# IGHV5-10-1 Immunoglobulin heavy variable 5-10-1, Homo sapiens

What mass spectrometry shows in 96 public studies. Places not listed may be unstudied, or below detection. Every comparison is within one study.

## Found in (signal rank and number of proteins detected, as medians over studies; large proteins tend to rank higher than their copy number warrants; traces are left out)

drain fluid: #160 of 1500 (1 study)
follicular fluid: #150 of 980 (1 study)
seroma fluid: #71 of 210 (1 study)
cerebrospinal fluid: #210 of 920 (9 studies, middle half 130 to 320)
blood plasma: #140 of 380 (32 studies, middle half 120 to 170)
blood serum: #160 of 400 (15 studies, middle half 120 to 170)
feces: #210 of 610 (1 study)
ovary: #460 of 2300 (1 study)
urine: #500 of 2100 (4 studies, 200 to 790)
ocular surface: #460 of 1600 (1 study)
gingival crevicular fluid: #350 of 880 (1 study)
aqueous humor: #350 of 740 (4 studies, 280 to 450)
surgical drain fluid: #590 of 1700 (1 study)
tear fluid: #810 of 2500 (4 studies, 170 to 1500)
thoracic aorta: #1400 of 6800 (1 study)
uterine fluid: #1000 of 2400 (1 study)
metastatic pancreatic ductal adenocarcinoma tumor: #2600 of 7000 (1 study)
colon: #2400 of 5800 (2 studies, 1900 to 2900)
heart: #2300 of 4200 (1 study)
colorectal tumor: #3600 of 10000 (1 study)
lung: #3700 of 9800 (2 studies, 3000 to 4300)
thyroid gland: #2600 of 4100 (2 studies, 2300 to 2800)
pancreatic stroma: #3100 of 5300 (1 study)
pancreatic tumor: #4100 of 8200 (2 studies, 4000 to 4300)
breast: #4000 of 5900 (1 study)
white matter: #4500 of 6900 (1 study)
liver metastasis: #4600 of 7000 (1 study)

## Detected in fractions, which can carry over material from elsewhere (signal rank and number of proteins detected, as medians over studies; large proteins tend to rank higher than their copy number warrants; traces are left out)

kidney machine perfusate, depleted of abundant proteins: #120 of 600 (1 study)
blood plasma, depleted of abundant proteins: #190 of 1400 (4 studies, 150 to 290)
urine, extracellular vesicles: #280 of 2800 (2 studies, 160 to 400)

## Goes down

albumin-depleted amniotic fluid from pregnant women | about 31-33 weeks vs about 26 weeks of gestation | 1.8x (n=7)